# 3-Dehydroxycarnitine

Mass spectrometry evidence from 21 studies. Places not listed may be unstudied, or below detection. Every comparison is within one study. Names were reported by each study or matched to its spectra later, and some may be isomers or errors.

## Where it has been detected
• blood plasma (Homo sapiens) | 4 studies
• feces (Homo sapiens) | 2 studies
• cecal contents (Mus musculus) | 2 studies
• feces (microbial community with Homo sapiens) | 2 studies
• blood plasma (Canis lupus familiaris) | 1 study
• feces (Canis lupus familiaris) | 1 study
• head (Drosophila melanogaster) | 1 study
• cultured cells (Eggerthella lenta) | 1 study
• cultured cells (Fusobacterium nucleatum) | 1 study
• induced neurons (Homo sapiens) | 1 study
• muscle (Homo sapiens) | 1 study
• red blood cells (Homo sapiens) | 1 study
• red blood cells (Homo sapiens with Babesia divergens) | 1 study
• cerebellum (Homo sapiens) | 1 study
• lymphoblastoid cell lines (Homo sapiens) | 1 study
• neural progenitor cells (Homo sapiens) | 1 study
• iPSC-derived neural progenitor cells (Homo sapiens) | 1 study
• iPSC-derived forebrain neurons (Homo sapiens) | 1 study
• iPSC-derived forebrain excitatory neurons (Homo sapiens) | 1 study
• 143B cells (Homo sapiens) | 1 study
• 143B cells (Homo sapiens with Saccharomyces cerevisiae) | 1 study
• blood serum (Mus musculus) | 1 study
• cerebral cortex (Mus musculus) | 1 study
• CD4+ T cells (Mus musculus) | 1 study
• blood plasma (Mus musculus) | 1 study
• portal vein plasma (Mus musculus) | 1 study
• skeletal muscle (Oryctolagus cuniculus) | 1 study
• liver (Rattus norvegicus) | 1 study
• blood plasma (Tamiasciurus hudsonicus) | 1 study

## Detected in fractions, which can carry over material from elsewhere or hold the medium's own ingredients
• culture medium (Homo sapiens) | 1 study
• neural progenitor cells, culture medium (Homo sapiens) | 1 study

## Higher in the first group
• Th17 conditions vs no added cytokines, wild type [in vitro differentiated CD4+ T cells from wild-type C57BL/6 mice]: 2.2x (n=3)
• 129S6 vs C57BL/6J [cecal contents of male 129S6 mice fed a high-fat diet vs cecal contents of male C57BL/6J mice fed a high-fat diet]: 2.2x (n=6)
• age 6 months vs birth [feces of infants and young children]: 1.9x (n=40)
• age 24 months vs birth [feces of infants and young children]: 4.9x (n=40)
• fragile X syndrome vs isogenic control [human iPSC-derived forebrain excitatory neurons after 4 weeks of maturation]: 6x (n=3)

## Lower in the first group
• metronidazole vs placebo, both on high-fat diet [cecal contents of 129S1/SvImJ mice]: 2.8x (n=4)
• vancomycin vs placebo, both on high-fat diet [cecal contents of 129S1/SvImJ mice]: 120x (n=4)
• metronidazole vs placebo, both on high-fat diet [cecal contents of C57BL/6J mice]: 66x (n=4)
• vancomycin vs placebo, both on high-fat diet [cecal contents of C57BL/6J mice]: 110x (n=4)
• exclusive enteral nutrition diet vs omnivore diet [stool of healthy adult volunteers]: 4.9x (n=10)
• vegan diet vs omnivore diet [stool of healthy adult volunteers]: 2.6x (n=8)
• Fragile X syndrome vs CRISPR-corrected isogenic control [iPSC-derived forebrain excitatory neurons differentiated in culture for 4 weeks]: 2.9x (n=5)